Bacteroides thetaiotaomicron BT_4178 Two-component system sensor histidine kinase/response regulator, hybrid (One-component system)

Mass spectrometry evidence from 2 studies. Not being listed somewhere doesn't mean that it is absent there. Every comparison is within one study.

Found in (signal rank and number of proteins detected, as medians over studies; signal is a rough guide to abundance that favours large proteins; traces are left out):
cultured cells — #1100 of 2000 (1 study)
cultured cells (Bacteroides thetaiotaomicron with Agathobacter rectalis) — #1200 of 2000 (1 study)

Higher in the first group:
ppGpp0 in rokA deletion vs rokA deletion alone [whole cells of Bacteroides thetaiotaomicron VPI-5482]: 1.6-fold (n=5)
rokA deletion in ppGpp0 background vs ppGpp0 alone [whole cells of Bacteroides thetaiotaomicron VPI-5482]: 2.3-fold (n=6)